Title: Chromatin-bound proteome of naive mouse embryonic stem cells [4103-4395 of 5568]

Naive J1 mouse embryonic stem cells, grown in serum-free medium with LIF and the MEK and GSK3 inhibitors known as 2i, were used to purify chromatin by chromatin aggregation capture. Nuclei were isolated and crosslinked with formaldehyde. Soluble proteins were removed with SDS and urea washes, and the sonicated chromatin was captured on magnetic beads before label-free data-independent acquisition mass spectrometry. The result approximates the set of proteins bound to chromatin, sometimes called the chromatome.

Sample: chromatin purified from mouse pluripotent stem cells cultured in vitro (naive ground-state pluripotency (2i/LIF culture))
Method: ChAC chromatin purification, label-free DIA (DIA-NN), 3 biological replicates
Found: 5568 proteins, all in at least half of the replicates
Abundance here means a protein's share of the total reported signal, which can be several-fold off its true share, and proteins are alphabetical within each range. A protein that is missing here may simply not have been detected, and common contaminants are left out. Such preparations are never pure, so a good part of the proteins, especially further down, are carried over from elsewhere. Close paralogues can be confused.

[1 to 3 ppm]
Aak1 – AP2-associated protein kinase 1 [Q3UHJ0]
Aamp – Angio-associated migratory protein [J3QN89]
Abl1 – Tyrosine-protein kinase ABL1 [P00520]
Acadsb – Short/branched chain specific acyl-CoA dehydrogenase, mitochondrial [Q9DBL1]
Acot8 – Acyl-coenzyme A thioesterase 8 [P58137]
Adam19 – Disintegrin and metalloproteinase domain-containing protein 19 [O35674]
Afap1 – Actin filament-associated protein 1 [Q80YS6]
Ago1 – Protein argonaute-1 [Q8CJG1]
Ahcyl1 – S-adenosylhomocysteine hydrolase-like protein 1 [Q80SW1]
Aip – AH receptor-interacting protein [O08915]
Akap10 – A-kinase anchor protein 10, mitochondrial [O88845]
Akr1b8 – Aldose reductase-related protein 2 [P45377]
Aldh1b1 – Aldehyde dehydrogenase X, mitochondrial [Q9CZS1]
Aldh6a1 – Methylmalonate-semialdehyde/malonate-semialdehyde dehydrogenase [acylating], mitochondrial [Q9EQ20]
Alg11 – GDP-Man:Man(3)GlcNAc(2)-PP-Dol alpha-1,2-mannosyltransferase [Q3TZM9]
Alkbh2 – DNA oxidative demethylase ALKBH2 [Q6P6J4]
Amot – Angiomotin [Q8VHG2]
Anapc5 – Anaphase-promoting complex subunit 5 [Q8BTZ4]
Angel2 – Protein angel homolog 2 [Q8K1C0]
Ankrd26 – Ankyrin repeat domain-containing protein 26 [Q811D2]
Arhgap19 – Rho GTPase-activating protein 19 [Q8BRH3]
Arih1 – E3 ubiquitin-protein ligase ARIH1 [Q9Z1K5]
Arl14ep – ARL14 effector protein [Q8BIX3]
Arl2 – ADP-ribosylation factor-like protein 2 [Q9D0J4]
Arl6 – ADP-ribosylation factor-like protein 6 [O88848]
AW551984 – Expressed sequence AW551984 [Q8BGF0]
B4galnt3 – Beta-1,4-N-acetylgalactosaminyltransferase 3 [Q6L8S8]
Bcl10 – B-cell lymphoma/leukemia 10 [Q9Z0H7]
Bltp2 – Bridge-like lipid transfer protein family member 2 [Q5SYL3]
Cacna1a – Voltage-dependent P/Q-type calcium channel subunit alpha-1A [P97445]
Cacul1 – CDK2-associated and cullin domain-containing protein 1 [Q8R0X2]
Capg – Macrophage-capping protein [P24452]
Capn1 – Calpain-1 catalytic subunit [O35350]
Cavin1 – Caveolae-associated protein 1 [O54724]
Cchcr1 – Coiled-coil alpha-helical rod protein 1 [Q8K2I2]
Ccnl2 – Cyclin-L2 [Q9JJA7]
Cdk5rap1 – Mitochondrial tRNA methylthiotransferase CDK5RAP1 [Q8BTW8]
Celf2 – CUGBP Elav-like family member 2 [Q9Z0H4]
Cep95 – Centrosomal protein of 95 kDa [Q8BVV7]
Chrac1 – Chromatin accessibility complex protein 1 [Q9JKP8]
Cibar1 – CBY1-interacting BAR domain-containing protein 1 [Q8BP22]
Ckmt1 – Creatine kinase U-type, mitochondrial [P30275]
Clmn – Calmin [Q8C5W0]
Clns1a – Methylosome subunit pICln [Q61189]
Cog3 – Conserved oligomeric Golgi complex subunit 3 [Q8CI04]
Commd2 – COMM domain-containing protein 2 [Q8BXC6]
Ctbp1 – C-terminal-binding protein 1 [O88712]
Cttnbp2nl – CTTNBP2 N-terminal-like protein [Q99LJ0]
Ctu2 – Cytoplasmic tRNA 2-thiolation protein 2 [Q3U308]
Cul4a – Cullin-4A [Q3TCH7]
Cyrib – CYFIP-related Rac1 interactor B [Q921M7]
D230025D16Rik – RIKEN cDNA D230025D16 gene [D6RCI5]
Dag1 – Dystroglycan 1 [Q62165]
Dapk3 – Death-associated protein kinase 3 [O54784]
Dbt – Lipoamide acyltransferase component of branched-chain alpha-keto acid dehydrogenase complex, mitochondrial [P53395]
Dcaf8 – DDB1- and CUL4-associated factor 8 [Q8N7N5]
Dcp1b – mRNA-decapping enzyme 1B [Q3U564]
Dcun1d5 – DCN1-like protein 5 [Q9CXV9]
Ddx19b – RNA helicase [Q8BZY3]
Ddx3y – ATP-dependent RNA helicase DDX3Y [Q62095]
Dhodh – Dihydroorotate dehydrogenase (quinone), mitochondrial [O35435]
Dld – Dihydrolipoyl dehydrogenase, mitochondrial [O08749]
Dlgap4 – Disks large-associated protein 4 [B1AZP2]
Dlgap5 – Disks large-associated protein 5 [Q8K4R9]
Dnah12 – Dynein axonemal heavy chain 12 [Q3V0Q1]
Dnajc15 – DnaJ homolog subfamily C member 15 [Q78YY6]
Dpm1 – Dolichol-phosphate mannosyltransferase subunit 1 [O70152]
Dpysl3 – Dihydropyrimidinase-related protein 3 [Q62188]
Dtna – Dystrobrevin alpha [Q9D2N4]
Dusp12 – Dual specificity protein phosphatase 12 [Q9D0T2]
Dynlrb1 – Dynein light chain roadblock-type 1 [P62627]
E2f6 – Transcription factor E2F6 [O54917]
Ears2 – Nondiscriminating glutamyl-tRNA synthetase EARS2, mitochondrial [Q9CXJ1]
Ecd – Protein ecdysoneless homolog [Q9CS74]
Edem3 – ER degradation-enhancing alpha-mannosidase-like protein 3 [Q2HXL6]
Eef1e1 – Eukaryotic translation elongation factor 1 epsilon-1 [Q9D1M4]
Eif1a – Eukaryotic translation initiation factor 1A [Q60872]
Eif2b2 – Translation initiation factor eIF2B subunit beta [Q99LD9]
Elp4 – Elongator complex protein 4 [Q9ER73]
Elp5 – Elongator complex protein 5 [Q99L85]
Epb41l5 – Band 4.1-like protein 5 [Q8BGS1]
Eps8 – Epidermal growth factor receptor kinase substrate 8 [Q08509]
Eras – GTPase ERas [Q7TN89]
Erp44 – Endoplasmic reticulum resident protein 44 [Q9D1Q6]
Evi5 – Ecotropic viral integration site 5 protein [P97366]
Faap20 – Fanconi anemia core complex-associated protein 20 [Q3UN58]
Fam20b – Glycosaminoglycan xylosylkinase [Q8VCS3]
Fam83h – Protein FAM83H [Q148V8]
Fancg – Fanconi anemia group G protein homolog [Q9EQR6]
Fancm – Fanconi anemia group M protein homolog [Q8BGE5]
Fastkd5 – FAST kinase domain-containing protein 5, mitochondrial [Q7TMV3]
Fdxr – NADPH:adrenodoxin oxidoreductase, mitochondrial [Q61578]
Fgfbp1 – Fibroblast growth factor-binding protein 1 [O70514]
Frem1 – FRAS1-related extracellular matrix protein 1 [Q684R7]
G2e3 – G2/M phase-specific E3 ubiquitin-protein ligase [Q5RJY2]
Gab1 – GRB2-associated-binding protein 1 [Q9QYY0]
Gigyf1 – GRB10-interacting GYF protein 1 [Q99MR1]
Git2 – ARF GTPase-activating protein GIT2 [Q9JLQ2]
Glod4 – Glyoxalase domain-containing protein 4 [Q9CPV4]
Gm12728 – Peptidyl-prolyl cis-trans isomerase [V9GXC1]
Gm16286 – Predicted gene 16286 [Q9CQX6]
Gm6871 – Predicted gene 6871 [L7N1Z0]
Gnai3 – Guanine nucleotide-binding protein G(i) subunit alpha-3 [Q9DC51]
Golim4 – Golgi integral membrane protein 4 [F6RUD1]
Gorasp2 – Golgi reassembly-stacking protein 2 [Q99JX3]
Gpa33 – Cell surface A33 antigen [Q9JKA5]
Gphn – Gephyrin [Q8BUV3]
Gstm1 – Glutathione S-transferase Mu 1 [P10649]
Hes1 – Transcription factor HES-1 [P35428]
Hmbox1 – Homeobox-containing protein 1 [Q8BJA3]
Ikbip – Inhibitor of nuclear factor kappa-B kinase-interacting protein [Q9DBZ1]
Ildr1 – Immunoglobulin-like domain-containing receptor 1 [Q8CBR1]
Ipo11 – Importin-11 [Q8K2V6]
Irag2 – Inositol 1,4,5-triphosphate receptor associated 2 [Q60664]
Jmjd6 – Bifunctional arginine demethylase and lysyl-hydroxylase JMJD6 [Q9ERI5]
Jund – Transcription factor JunD [P15066]
Katna1 – Katanin p60 ATPase-containing subunit A1 [Q9WV86]
Katnb1 – Katanin p80 WD40 repeat-containing subunit B1 [Q8BG40]
Kazn – Kazrin [Q69ZS8]
Kif13b – Kinesin family member 13B [A0A286YCV9]
Ldlr – Low-density lipoprotein receptor [P35951]
Limk2 – LIM domain kinase 2 [O54785]
Llgl1 – Lethal(2) giant larvae protein homolog 1 [Q80Y17]
Lrrcc1 – Leucine-rich repeat and coiled-coil domain-containing protein 1 [Q69ZB0]
Map2 – Microtubule-associated protein 2 [P20357]
Map3k1 – Mitogen-activated protein kinase kinase kinase 1 [P53349]
Mapkapk5 – MAP kinase-activated protein kinase 5 [O54992]
Mapt – Microtubule-associated protein tau [P10637]
Mbnl2 – Muscleblind-like protein 2 [Q8C181]
Mcm8 – DNA helicase MCM8 [Q9CWV1]
Mcts1 – Malignant T-cell-amplified sequence 1 [Q9DB27]
Med18 – Mediator of RNA polymerase II transcription subunit 18 [Q9CZ82]
Med20 – Mediator of RNA polymerase II transcription subunit 20 [Q9R0X0]
Med9 – Mediator of RNA polymerase II transcription subunit 9 [Q8VCS6]
Mettl1 – tRNA (guanine-N(7)-)-methyltransferase [Q9Z120]
Mettl13 – eEF1A lysine and N-terminal methyltransferase [Q91YR5]
Mgat2 – Alpha-1,6-mannosyl-glycoprotein 2-beta-N-acetylglucosaminyltransferase [Q921V5]
Miga1 – Mitoguardin 1 [Q4QQM5]
Mios – GATOR2 complex protein MIOS [Q8VE19]
Mis12 – Protein MIS12 homolog [Q9CY25]
Mllt6 – Myeloid/lymphoid or mixed-lineage leukemia [B1AR09]
Mpp1 – 55 kDa erythrocyte membrane protein [P70290]
Mpst – 3-mercaptopyruvate sulfurtransferase [Q99J99]
Mrpl1 – Large ribosomal subunit protein uL1m [Q99N96]
Mrpl10 – Large ribosomal subunit protein uL10m [Q3TBW2]
Mrpl12 – Large ribosomal subunit protein bL12m [Q9DB15]
Mrpl21 – Large ribosomal subunit protein bL21m [Q9D1N9]
Mrpl4 – Large ribosomal subunit protein uL4m [Q9DCU6]
Mrpl43 – Large ribosomal subunit protein mL43 [Q99N89]
Mrpl55 – Large ribosomal subunit protein mL55 [Q9CZ83]
Mrps21 – Small ribosomal subunit protein bS21m [P58059]
Mrps30 – Large ribosomal subunit protein mL65 [Q9D0G0]
Mrps33 – Small ribosomal subunit protein mS33 [Q9D2R8]
Mtcl2 – Microtubule cross-linking factor 2 [E1U8D0]
Mtus1 – Microtubule-associated tumor suppressor 1 homolog [Q5HZI1]
Myc – Myc proto-oncogene protein [P01108]
Myo9a – Unconventional myosin-IXa [Q8C170]
Nae1 – NEDD8-activating enzyme E1 regulatory subunit [Q8VBW6]
Napg – Gamma-soluble NSF attachment protein [Q9CWZ7]
Ndel1 – Nuclear distribution protein nudE-like 1 [Q9ERR1]
Nek1 – Serine/threonine-protein kinase Nek1 [P51954]
Nf1 – Neurofibromin [Q04690]
Nfs1 – Cysteine desulfurase [Q9Z1J3]
Nme2 – Nucleoside diphosphate kinase B [Q01768]
Nnt – NAD(P) transhydrogenase, mitochondrial [Q61941]
Notum – Palmitoleoyl-protein carboxylesterase NOTUM [Q8R116]
Nsdhl – Sterol-4-alpha-carboxylate 3-dehydrogenase, decarboxylating [Q9R1J0]
Ntmt1 – N-terminal Xaa-Pro-Lys N-methyltransferase 1 [Q8R2U4]
Nudcd3 – NudC domain-containing protein 3 [Q8R1N4]
Nutf2 – Nuclear transport factor 2 [P61971]
Nxt2 – NTF2-related export protein 2 [Q3UNA4]
Pagr1a – PAXIP1-associated glutamate-rich protein 1A [Q99L02]
Pals1 – Protein PALS1 [Q9JLB2]
Pank2 – Pantothenate kinase 2, mitochondrial [Q7M753]
Papolg – Poly(A) polymerase gamma [Q6PCL9]
Pdcd2 – Programmed cell death protein 2 [P46718]
Pdcd4 – Programmed cell death protein 4 [Q61823]
Pdzd8 – PDZ domain-containing protein 8 [B9EJ80]
Pex10 – Peroxisome biogenesis factor 10 [B1AUE5]
Phldb2 – Pleckstrin homology-like domain family B member 2 [Q8K1N2]
Pi4k2a – Phosphatidylinositol 4-kinase type 2-alpha [Q2TBE6]
Pla2g15 – Lysosomal phospholipase A and acyltransferase [Q8VEB4]
Plcd3 – 1-phosphatidylinositol 4,5-bisphosphate phosphodiesterase delta-3 [Q8K2J0]
Plod1 – Procollagen-lysine,2-oxoglutarate 5-dioxygenase 1 [Q9R0E2]
Pole2 – DNA polymerase epsilon subunit 2 [O54956]
Polrmt – DNA-directed RNA polymerase, mitochondrial [Q8BKF1]
Pot1b – Protection of telomeres protein 1 [H7BX60]
Ppfibp2 – Liprin-beta-2 [O35711]
Ppif – Peptidyl-prolyl cis-trans isomerase F, mitochondrial [Q99KR7]
Pramel14 – PRAME family member 17 [A2ASJ1]
Prdm5 – PR domain zinc finger protein 5 [Q9CXE0]
Prkd3 – Serine/threonine-protein kinase D3 [Q8K1Y2]
Prodh – Proline dehydrogenase 1, mitochondrial [Q9WU79]
Psma3 – Proteasome subunit alpha type-3 [O70435]
Psma7 – Proteasome subunit alpha type-7 [Q9Z2U0]
Ptcd1 – Pentatricopeptide repeat-containing protein 1, mitochondrial [Q8C2E4]
Ptk2 – Focal adhesion kinase 1 [P34152]
Ptpn13 – Tyrosine-protein phosphatase non-receptor type 13 [Q64512]
Ptprk – Receptor-type tyrosine-protein phosphatase kappa [P35822]
R3hdm1 – R3H domain-containing 1 [E9Q9Q2]
Rab21 – Ras-related protein Rab-21 [P35282]
Rab3gap1 – Rab3 GTPase-activating protein catalytic subunit [Q80UJ7]
Rab4a – Ras-related protein Rab-4A [P56371]
Rabggta – Geranylgeranyl transferase type-2 subunit alpha [Q9JHK4]
Rapgef6 – Rap guanine nucleotide exchange factor (GEF) 6 [B2RUJ6]
Rasgrp2 – RAS guanyl-releasing protein 2 [Q9QUG9]
Rbm12b1 – RNA-binding protein 12B-A [Q80YR9]
Rev1 – DNA repair protein REV1 [Q920Q2]
Rev3l – DNA polymerase zeta catalytic subunit [Q61493]
Rex2 – Reduced expression 2 [A2AWF2]
Rfx3 – Transcription factor RFX3 [P48381]
Rhbdd1 – Rhomboid-related protein 4 [Q8BHC7]
Rhot2 – Mitochondrial Rho GTPase 2 [Q8JZN7]
Rhox5 – Homeobox protein Rhox5 [P52651]
Riok2 – Serine/threonine-protein kinase RIO2 [Q9CQS5]
Rnaseh2b – Ribonuclease H2 subunit B [Q80ZV0]
Rp2 – Protein XRP2 [Q9EPK2]
Rps6kb2 – Ribosomal protein S6 kinase beta-2 [Q9Z1M4]
Sall2 – Sal-like protein 2 [Q9QX96]
Sap25 – Histone deacetylase complex subunit SAP25 [Q1EHW4]
Sass6 – Spindle assembly abnormal protein 6 homolog [Q80UK7]
Scfd2 – Sec1 family domain-containing protein 2 [Q8BTY8]
Scyl2 – SCY1-like protein 2 [Q8CFE4]
Sec24a – Protein transport protein Sec24A [Q3U2P1]
Selenos – Selenoprotein S [Q9BCZ4]
Senp8 – Sentrin-specific protease 8 [Q9D2Z4]
Sh3bp1 – SH3 domain-binding protein 1 [P55194]
Sh3d19 – SH3 domain-containing protein 19 [Q91X43]
Sh3glb2 – Endophilin-B2 [Q8R3V5]
Shc1 – SHC-transforming protein 1 [P98083]
Shq1 – Protein SHQ1 homolog [Q7TMX5]
Sirt1 – NAD-dependent protein deacetylase sirtuin-1 [Q923E4]
Slc30a6 – Zinc transporter 6 [Q8BJM5]
Slc44a1 – Choline transporter-like protein 1 [Q6X893]
Slx4 – Structure-specific endonuclease subunit SLX4 [Q6P1D7]
Smad1 – Mothers against decapentaplegic homolog 1 [P70340]
Smg1 – Serine/threonine-protein kinase SMG1 [Q8BKX6]
Smurf1 – E3 ubiquitin-protein ligase SMURF1 [Q9CUN6]
Srebf2 – Sterol regulatory element-binding protein 2 [Q3U1N2]
Stmn2 – Stathmin-2 [P55821]
Stx4 – Syntaxin-4 [P70452]
Styxl2 – Serine/threonine/tyrosine-interacting-like protein 2 [Q148W8]
Sumf2 – Inactive C-alpha-formylglycine-generating enzyme 2 [Q8BPG6]
Syk – Tyrosine-protein kinase SYK [P48025]
Talpid3 – Protein TALPID3 [E9PV87]
Tcl1a – T-cell leukemia/lymphoma protein 1A [P56280]
Tenm3 – Teneurin-3 [Q9WTS6]
Tfcp2 – Alpha-globin transcription factor CP2 [Q9ERA0]
Tfpt – TCF3 fusion partner homolog [Q3U1J1]
Tle4 – Transducin-like enhancer protein 4 [Q62441]
Tmem120a – Transmembrane protein 120A [Q8C1E7]
Tnk2 – Activated CDC42 kinase 1 [O54967]
Tnrc6b – Trinucleotide repeat-containing gene 6B protein [Q8BKI2]
Tprn – Taperin [A2AI08]
Trim26 – Tripartite motif-containing protein 26 [Q99PN3]
Trim37 – E3 ubiquitin-protein ligase TRIM37 [Q6PCX9]
Trio – Triple functional domain protein [Q0KL02]
Trpc2 – Short transient receptor potential channel 2 [Q9R244]
Tspyl1 – Testis-specific Y-encoded-like protein 1 [O88852]
Ttll12 – Tubulin--tyrosine ligase-like protein 12 [Q3UDE2]
Tubgcp5 – Gamma-tubulin complex component 5 [Q8BKN5]
Tulp1 – Tubby-related protein 1 [Q9Z273]
Txndc12 – Thioredoxin domain-containing protein 12 [Q9CQU0]
Ufc1 – Ubiquitin-fold modifier-conjugating enzyme 1 [Q9CR09]
Unc119 – Protein unc-119 homolog A [Q9Z2R6]
Uqcc5 – Ubiquinol-cytochrome c reductase complex assembly factor 5 [Q8C1Q6]
Usp15 – Ubiquitin carboxyl-terminal hydrolase 15 [Q8R5H1]
Usp4 – Ubiquitin carboxyl-terminal hydrolase 4 [P35123]
Usp43 – Ubiquitin carboxyl-terminal hydrolase 43 [Q8BUM9]
Usp45 – Ubiquitin carboxyl-terminal hydrolase 45 [Q8K387]
Uty – Histone demethylase UTY [P79457]
Vangl1 – Vang-like protein 1 [Q80Z96]
Vps33b – Vacuolar protein sorting-associated protein 33B [P59016]
Vps37c – Vacuolar protein sorting-associated protein 37C [Q8R105]
Vps45 – Vacuolar protein sorting-associated protein 45 [P97390]
Wdfy3 – WD repeat and FYVE domain-containing protein 3 [Q6VNB8]
Zbtb10 – Zinc finger and BTB domain-containing 10 [E9Q8X5]
Zbtb14 – Zinc finger and BTB domain-containing protein 14 [Q08376]
Zbtb43 – Zinc finger and BTB domain-containing protein 43 [Q9DAI4]
Zc3h3 – Zinc finger CCCH domain-containing protein 3 [Q8CHP0]
Zc3h7b – Zinc finger CCCH type-containing 7B [F8VPP8]
Zc3hav1l – Zinc finger CCCH-type antiviral protein 1-like [Q8BFR1]
Zfp37 – Zinc finger protein 37 [P17141]
Zfp64 – Zinc finger protein 64 [Q99KE8]
Zfp809 – Zinc finger protein 809 [G3X9G7]
Zfp960 – Zinc finger protein 97 [E9PZP6]
Zkscan3 – Zinc finger protein with KRAB and SCAN domains 3 [Q91VW9]
Zmpste24 – CAAX prenyl protease 1 homolog [Q80W54]
Znf22 – Zinc finger protein 22 [Q9ERU3]
Znf423 – Zinc finger protein 423 [Q80TS5]
Znf638 – Zinc finger protein 638 [Q61464]
Znhit1 – Zinc finger HIT domain-containing protein 1 [Q8R331]
Znhit3 – Zinc finger HIT domain-containing protein 3 [Q9CQK1]